== PC O-36:7 ==

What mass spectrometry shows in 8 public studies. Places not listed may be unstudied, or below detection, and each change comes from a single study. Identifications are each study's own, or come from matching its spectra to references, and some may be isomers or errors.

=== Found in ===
- liver (Mus musculus)  2 studies
- skeletal muscle (Danio rerio)  1 study
- MIA PaCa-2 cells (Homo sapiens)  1 study
- kidney (Mus musculus)  1 study
- epididymal adipose tissue (Mus musculus)  1 study
- cerebral cortex (Mus musculus)  1 study
- skeletal muscle (Mus musculus)  1 study
- lung (Mus musculus)  1 study
- mPDAC1 cells (Mus musculus)  1 study
- pancreatic cancer cells (Mus musculus)  1 study

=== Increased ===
- aged (112 weeks) vs young (8 weeks) [liver of male C57BL/6J mice]: 1.9-fold (n=5)

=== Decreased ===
- lipid-depleted vs lipid-replete serum, in TIFM + arginine [KrasG12D; Trp53-null mouse pancreatic ductal adenocarcinoma cells (mPDAC1) cultured in TIFM supplemented with 1.149 mM arginine]: 2.1-fold (n=3)
- aged (112 weeks) vs young (8 weeks) [femoral muscle of male C57BL/6J mice]: 2.2-fold (n=5)